**Whole-cell proteome of human HEK293 cells treated with DMSO or SMARCA2/4 degraders (rows 1–249 of 7482)**

HEK293 is a widely used cell line derived from human embryonic kidney. These cells were exposed for 12 hours to either DMSO vehicle or small-molecule degraders. The degraders bind the bromodomain of SMARCA2 and SMARCA4, the ATPase subunits of the SWI/SNF chromatin remodelling complex, and recruit E3 ubiquitin ligases such as DCAF16 and FBXO22 to mark these proteins for proteasomal destruction. The study found that a single monovalent degrader can recruit DCAF16 and FBXO22 in parallel. This departs from the previous view that every molecular glue degrader depends on a single E3 ligase. This page pools all treatment conditions into one description of what the cells contain.

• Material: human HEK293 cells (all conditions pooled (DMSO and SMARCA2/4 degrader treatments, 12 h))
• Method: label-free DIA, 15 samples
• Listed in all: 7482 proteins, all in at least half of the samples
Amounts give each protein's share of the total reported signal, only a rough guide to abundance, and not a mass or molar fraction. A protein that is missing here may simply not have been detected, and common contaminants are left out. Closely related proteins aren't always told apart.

symbol,protein,share (%),detected_in
H1-2,Histone H1.2,1.4,15/15
ACTB/ACTG1,"Actin, cytoplasmic 1",1,15/15
H2AX,Histone H2AX,0.9,15/15
RPS27A,Ubiquitin-ribosomal protein eS31 fusion protein,0.9,15/15
SLC25A6,ADP/ATP translocase 3,0.78,15/15
HSPA8,Heat shock cognate 71 kDa protein,0.76,15/15
HSPD1,"60 kDa heat shock protein, mitochondrial",0.71,15/15
HNRNPU,Heterogeneous nuclear ribonucleoprotein U,0.66,15/15
HSPA1A/HSPA1B,Heat shock 70 kDa protein 1A,0.64,15/15
HSP90B1,Endoplasmin,0.59,15/15
HSPA5,Endoplasmic reticulum chaperone BiP,0.56,15/15
ATP5F1A,"ATP synthase F(1) complex subunit alpha, mitochondrial",0.55,15/15
TUBA1C,Tubulin alpha-1C chain,0.51,15/15
VIM,Vimentin,0.5,15/15
HNRNPA2B1,Heterogeneous nuclear ribonucleoproteins A2/B1,0.47,15/15
HSPE1,"10 kDa heat shock protein, mitochondrial",0.46,15/15
H2BC12/H2BC4,Histone H2B type 1-K,0.46,15/15
HSP90AB1,Heat shock protein HSP 90-beta,0.42,15/15
EEF1A1/EEF1A1P5,Elongation factor 1-alpha 1,0.42,15/15
TRAP1,"Heat shock protein 75 kDa, mitochondrial",0.41,15/15
ATP5F1B,"ATP synthase F(1) complex subunit beta, mitochondrial",0.4,15/15
PDIA3,Protein disulfide-isomerase A3,0.38,15/15
TUBA4A,Tubulin alpha-4A chain,0.34,15/15
NPM1,Nucleophosmin,0.33,15/15
TUBB,Tubulin beta chain,0.32,15/15
HNRNPA1,Heterogeneous nuclear ribonucleoprotein A1,0.31,15/15
PHB1,Prohibitin 1,0.3,15/15
SFPQ,"Splicing factor, proline- and glutamine-rich",0.29,15/15
MDH2,"Malate dehydrogenase, mitochondrial",0.29,15/15
GAPDH,Glyceraldehyde-3-phosphate dehydrogenase,0.28,15/15
HSPA9,"Stress-70 protein, mitochondrial",0.27,15/15
SLC25A3,Solute carrier family 25 member 3,0.26,15/15
RPS6,Small ribosomal subunit protein eS6,0.26,15/15
YWHAE,14-3-3 protein epsilon,0.25,15/15
TUBB4B,Tubulin beta-4B chain,0.25,15/15
RPL27A,Large ribosomal subunit protein uL15,0.24,15/15
PHB2,Prohibitin-2,0.24,15/15
CALR,Calreticulin,0.22,15/15
LRRC59,Leucine-rich repeat-containing protein 59,0.21,15/15
RPL7A,Large ribosomal subunit protein eL8,0.21,15/15
SRSF3,Serine/arginine-rich splicing factor 3,0.21,15/15
DDX39B,Spliceosome RNA helicase DDX39B,0.21,15/15
RAN,GTP-binding nuclear protein Ran,0.21,15/15
HNRNPK,Heterogeneous nuclear ribonucleoprotein K,0.21,15/15
DDX5,Probable ATP-dependent RNA helicase DDX5,0.2,15/15
CANX,Calnexin,0.2,15/15
PRDX3,"Thioredoxin-dependent peroxide reductase, mitochondrial",0.2,15/15
HNRNPC,Heterogeneous nuclear ribonucleoproteins C1/C2,0.2,15/15
RPSA,Small ribosomal subunit protein uS2,0.2,15/15
NCL,Nucleolin,0.2,15/15
PPIB,Peptidyl-prolyl cis-trans isomerase B,0.2,15/15
RPL31,Large ribosomal subunit protein eL31,0.2,15/15
PKM,Pyruvate kinase PKM,0.2,15/15
RPS18,Small ribosomal subunit protein uS13,0.2,15/15
RPL22,Large ribosomal subunit protein eL22,0.2,15/15
RPL4,Large ribosomal subunit protein uL4,0.2,15/15
SRSF4,Serine/arginine-rich splicing factor 4,0.2,15/15
RPS15A,Small ribosomal subunit protein uS8,0.19,15/15
VDAC2,Non-selective voltage-gated ion channel VDAC2,0.19,15/15
TUFM,"Elongation factor Tu, mitochondrial",0.19,15/15
RPL19,Large ribosomal subunit protein eL19,0.19,15/15
PFN1,Profilin-1,0.19,15/15
RPS16,Small ribosomal subunit protein uS9,0.19,15/15
RPS25,Small ribosomal subunit protein eS25,0.19,15/15
GANAB,Neutral alpha-glucosidase AB,0.19,15/15
DHX9,ATP-dependent RNA helicase A,0.19,15/15
RPS26,Small ribosomal subunit protein eS26,0.19,15/15
TAF15,TATA-binding protein-associated factor 2N,0.18,15/15
KRT8,"Keratin, type II cytoskeletal 8",0.18,15/15
RPS3,Small ribosomal subunit protein uS3,0.18,15/15
RPL8,Large ribosomal subunit protein uL2,0.18,15/15
RPS3A,Small ribosomal subunit protein eS1,0.18,15/15
PRDX1,Peroxiredoxin-1,0.18,15/15
P4HB,Protein disulfide-isomerase,0.18,15/15
ATP5MG,"ATP synthase F(0) complex subunit g, mitochondrial",0.18,15/15
GOT2,"Aspartate aminotransferase, mitochondrial",0.18,15/15
ENO1,Alpha-enolase,0.18,15/15
EIF4A1,Eukaryotic initiation factor 4A-I,0.18,15/15
RPL29,Large ribosomal subunit protein eL29,0.17,15/15
CS,"Citrate synthase, mitochondrial",0.17,15/15
PARP1,Poly [ADP-ribose] polymerase 1,0.17,15/15
COX4I1,"Cytochrome c oxidase subunit 4 isoform 1, mitochondrial",0.17,15/15
RPL13,Large ribosomal subunit protein eL13,0.17,15/15
PDIA6,Protein disulfide-isomerase A6,0.17,15/15
RPS2,Small ribosomal subunit protein uS5,0.16,15/15
RPS4X,"Small ribosomal subunit protein eS4, X isoform",0.16,15/15
EEF2,Elongation factor 2,0.16,15/15
BCAP31,B-cell receptor-associated protein 31,0.16,15/15
RPL26,Large ribosomal subunit protein uL24,0.16,15/15
H4C1,Histone H4,0.16,15/15
LMNA,Prelamin-A/C,0.16,15/15
SSBP1,"Single-stranded DNA-binding protein, mitochondrial",0.16,15/15
NONO,Non-POU domain-containing octamer-binding protein,0.15,15/15
EIF5A,Eukaryotic translation initiation factor 5A-1,0.15,15/15
RPS10,Small ribosomal subunit protein eS10,0.15,15/15
RPL14,Large ribosomal subunit protein eL14,0.15,15/15
RPS9,Small ribosomal subunit protein uS4,0.15,15/15
HSP90AA1,Heat shock protein HSP 90-alpha,0.15,15/15
RPL35,Large ribosomal subunit protein uL29,0.15,15/15
FUS,RNA-binding protein FUS,0.15,15/15
SHMT2,"Serine hydroxymethyltransferase, mitochondrial",0.14,15/15
LDHB,L-lactate dehydrogenase B chain,0.14,15/15
TAGLN2,Transgelin-2,0.14,15/15
RPL6,Large ribosomal subunit protein eL6,0.14,15/15
HNRNPA3,Heterogeneous nuclear ribonucleoprotein A3,0.14,15/15
SLC25A5,ADP/ATP translocase 2,0.14,15/15
PPIA,Peptidyl-prolyl cis-trans isomerase A,0.14,15/15
RPL23,Large ribosomal subunit protein uL14,0.14,15/15
KRT19,"Keratin, type I cytoskeletal 19",0.14,15/15
HNRNPM,Heterogeneous nuclear ribonucleoprotein M,0.14,15/15
LMNB1,Lamin-B1,0.14,15/15
RPS13,Small ribosomal subunit protein uS15,0.14,15/15
ANXA1,Annexin A1,0.13,15/15
HNRNPH1,Heterogeneous nuclear ribonucleoprotein H,0.13,15/15
YWHAH,14-3-3 protein eta,0.13,15/15
RPL10A,Large ribosomal subunit protein uL1,0.13,15/15
RPS23,Small ribosomal subunit protein uS12,0.13,15/15
PGRMC1,Membrane-associated progesterone receptor component 1,0.13,15/15
RAB11B,Ras-related protein Rab-11B,0.13,15/15
RPL17,Large ribosomal subunit protein uL22,0.13,15/15
STOML2,"Stomatin-like protein 2, mitochondrial",0.13,15/15
RPS14,Small ribosomal subunit protein uS11,0.13,15/15
SNRPD3,Small nuclear ribonucleoprotein Sm D3,0.13,15/15
HSD17B10,3-hydroxyacyl-CoA dehydrogenase type-2,0.13,15/15
CALM1/CALM2/CALM3,Calmodulin-1,0.13,15/15
RPL27,Large ribosomal subunit protein eL27,0.13,15/15
NME1,Nucleoside diphosphate kinase A,0.13,15/15
MT-CO2,Cytochrome c oxidase subunit 2,0.13,15/15
KRT18,"Keratin, type I cytoskeletal 18",0.13,15/15
RAB5C,Ras-related protein Rab-5C,0.13,15/15
HNRNPD,Heterogeneous nuclear ribonucleoprotein D0,0.12,15/15
ATP5MF,"ATP synthase F(0) complex subunit f, mitochondrial",0.12,15/15
SRSF7,Serine/arginine-rich splicing factor 7,0.12,15/15
RPL7,Large ribosomal subunit protein uL30,0.12,15/15
DDX3X,ATP-dependent RNA helicase DDX3X,0.12,15/15
BCLAF1,Bcl-2-associated transcription factor 1,0.12,15/15
RPL23A,Large ribosomal subunit protein uL23,0.12,15/15
ATP1A1,Sodium/potassium-transporting ATPase subunit alpha-1,0.12,15/15
ALYREF,THO complex subunit 4,0.12,15/15
RAB14,Ras-related protein Rab-14,0.12,15/15
H3-7,Histone H3-7,0.12,15/15
TPM4,Tropomyosin alpha-4 chain,0.12,15/15
GNB2,Guanine nucleotide-binding protein G(I)/G(S)/G(T) subunit beta-2,0.11,15/15
ATP2A2,Sarcoplasmic/endoplasmic reticulum calcium ATPase 2,0.11,15/15
DDOST,Dolichyl-diphosphooligosaccharide--protein glycosyltransferase 48 kDa subunit,0.11,15/15
YBX1,Y-box-binding protein 1,0.11,15/15
ATP5F1C,"ATP synthase F(1) complex subunit gamma, mitochondrial",0.11,15/15
ANXA2,Annexin A2,0.11,15/15
TXNDC5,Thioredoxin domain-containing protein 5,0.11,15/15
RPN1,Dolichyl-diphosphooligosaccharide--protein glycosyltransferase subunit 1,0.11,15/15
RPS7,Small ribosomal subunit protein eS7,0.11,15/15
SRSF1,Serine/arginine-rich splicing factor 1,0.11,15/15
MARCKS,Myristoylated alanine-rich C-kinase substrate,0.11,15/15
RPS19,Small ribosomal subunit protein eS19,0.11,15/15
RPL18,Large ribosomal subunit protein eL18,0.11,15/15
FLNA,Filamin-A,0.11,15/15
PRKCSH,Glucosidase 2 subunit beta,0.11,15/15
BSG,Basigin,0.11,15/15
VDAC1,Non-selective voltage-gated ion channel VDAC1,0.11,15/15
REFSEQ:XP_001252647,,0.11,15/15
ELAVL1,ELAV-like protein 1,0.11,15/15
FAU,Ubiquitin-like FUBI-ribosomal protein eS30 fusion protein,0.11,13/15
RACK1,Small ribosomal subunit protein RACK1,0.11,15/15
RPS20,Small ribosomal subunit protein uS10,0.11,15/15
RAP1B,Ras-related protein Rap-1b,0.11,15/15
MYL6,Myosin light polypeptide 6,0.11,15/15
SNRPE,Small nuclear ribonucleoprotein E,0.1,15/15
TMPO,"Lamina-associated polypeptide 2, isoform alpha",0.1,15/15
CYB5R3,NADH-cytochrome b5 reductase 3,0.1,15/15
SUMO2,Small ubiquitin-related modifier 2,0.1,15/15
RPL34,Large ribosomal subunit protein eL34,0.1,15/15
RPS8,Small ribosomal subunit protein eS8,0.1,15/15
OAT,"Ornithine aminotransferase, mitochondrial",0.1,15/15
RPS5,Small ribosomal subunit protein uS7,0.1,15/15
KPNB1,Importin subunit beta-1,0.1,15/15
PRPF19,Pre-mRNA-processing factor 19,0.1,15/15
RPL5,Large ribosomal subunit protein uL18,0.1,15/15
RPS11,Small ribosomal subunit protein uS17,0.099,15/15
ACTN4,Alpha-actinin-4,0.099,15/15
RTN4,Reticulon-4,0.098,15/15
ALDOA,Fructose-bisphosphate aldolase A,0.097,15/15
LRPPRC,"Leucine-rich PPR motif-containing protein, mitochondrial",0.097,15/15
TPI1,Triosephosphate isomerase,0.097,15/15
PDIA4,Protein disulfide-isomerase A4,0.096,15/15
SNRNP70,U1 small nuclear ribonucleoprotein 70 kDa,0.096,15/15
TOMM20,Mitochondrial import receptor subunit TOM20 homolog,0.096,15/15
RPS28,Small ribosomal subunit protein eS28,0.096,15/15
RPLP0,Large ribosomal subunit protein uL10,0.095,15/15
RPL36,Large ribosomal subunit protein eL36,0.095,15/15
RPL11,Large ribosomal subunit protein uL5,0.094,15/15
ANXA5,Annexin A5,0.094,15/15
VCP,Transitional endoplasmic reticulum ATPase,0.094,15/15
RPL15,Large ribosomal subunit protein eL15,0.094,15/15
HNRNPR,Heterogeneous nuclear ribonucleoprotein R,0.093,15/15
SNRPD2,Small nuclear ribonucleoprotein Sm D2,0.093,15/15
YWHAZ,14-3-3 protein zeta/delta,0.09,15/15
LDHA,L-lactate dehydrogenase A chain,0.09,15/15
RPL13A,Large ribosomal subunit protein uL13,0.089,15/15
CFL1,Cofilin-1,0.089,15/15
CLTC,Clathrin heavy chain 1,0.089,15/15
KHDRBS1,"KH domain-containing, RNA-binding, signal transduction-associated protein 1",0.088,15/15
MIF,Macrophage migration inhibitory factor,0.088,13/15
RPL30,Large ribosomal subunit protein eL30,0.088,15/15
COX5B,"Cytochrome c oxidase subunit 5B, mitochondrial",0.088,15/15
EEF1G,Elongation factor 1-gamma,0.088,15/15
ATP5PO,"ATP synthase peripheral stalk subunit OSCP, mitochondrial",0.087,15/15
PABPC1,Polyadenylate-binding protein 1,0.087,15/15
HNRNPF,Heterogeneous nuclear ribonucleoprotein F,0.086,15/15
EWSR1,RNA-binding protein EWS,0.086,15/15
RPL28,Large ribosomal subunit protein eL28,0.086,15/15
RBMX,"RNA-binding motif protein, X chromosome",0.086,15/15
RPL12,Large ribosomal subunit protein uL11,0.085,15/15
MYH9,Myosin-9,0.085,15/15
LBR,Delta(14)-sterol reductase LBR,0.085,15/15
SRSF2,Serine/arginine-rich splicing factor 2,0.084,15/15
SERBP1,SERPINE1 mRNA-binding protein 1,0.084,15/15
RPL18A,Large ribosomal subunit protein eL20,0.083,15/15
CTSD,Cathepsin D,0.083,15/15
SLC1A5,Neutral amino acid transporter B(0),0.083,15/15
CALU,Calumenin,0.083,15/15
DLD,"Dihydrolipoyl dehydrogenase, mitochondrial",0.083,15/15
PTBP1,Polypyrimidine tract-binding protein 1,0.081,15/15
HADHB,"Trifunctional enzyme subunit beta, mitochondrial",0.081,15/15
PA2G4,Proliferation-associated protein 2G4,0.081,15/15
DDX21,Nucleolar RNA helicase 2,0.08,15/15
HNRNPDL,Heterogeneous nuclear ribonucleoprotein D-like,0.08,15/15
SARNP,SAP domain-containing ribonucleoprotein,0.08,15/15
RAB1A,Ras-related protein Rab-1A,0.08,15/15
IGF2BP1,Insulin-like growth factor 2 mRNA-binding protein 1,0.08,15/15
PCBP1,Poly(rC)-binding protein 1,0.078,15/15
ETFA,"Electron transfer flavoprotein subunit alpha, mitochondrial",0.078,15/15
ILF3,Interleukin enhancer-binding factor 3,0.078,15/15
EEF1B2,Elongation factor 1-beta,0.078,15/15
RPL10,Large ribosomal subunit protein uL16,0.078,15/15
ILF2,Interleukin enhancer-binding factor 2,0.078,15/15
CYCS,Cytochrome c,0.077,15/15
SEC61B,Protein transport protein Sec61 subunit beta,0.077,15/15
RSL1D1,Ribosomal L1 domain-containing protein 1,0.077,15/15
RPL35A,Large ribosomal subunit protein eL33,0.077,15/15
LMAN2,Vesicular integral-membrane protein VIP36,0.077,15/15
U2AF1,Splicing factor U2AF 35 kDa subunit,0.076,15/15
PLS3,Plastin-3,0.076,15/15
DDX17,Probable ATP-dependent RNA helicase DDX17,0.076,15/15
KPNA2,Importin subunit alpha-1,0.076,15/15
RPS21,Small ribosomal subunit protein eS21,0.076,15/15
ALDH18A1,Delta-1-pyrroline-5-carboxylate synthase,0.075,15/15
RPS27,Small ribosomal subunit protein eS27,0.075,15/15
HNRNPA0,Heterogeneous nuclear ribonucleoprotein A0,0.074,15/15
ERP44,Endoplasmic reticulum resident protein 44,0.074,15/15

The most abundant proteins belong to familiar housekeeping machinery: linker and core histones, cytosolic and mitochondrial heat-shock chaperones (HSPA8, HSP90AB1, HSPD1, TRAP1), the ER folding system (BiP, endoplasmin, calreticulin, PDIA3), ATP synthase subunits, and RNA-binding hnRNPs. Vimentin and several tubulins are also high, as expected for a cultured adherent line. Values are each protein's share of total measured intensity, not absolute amounts.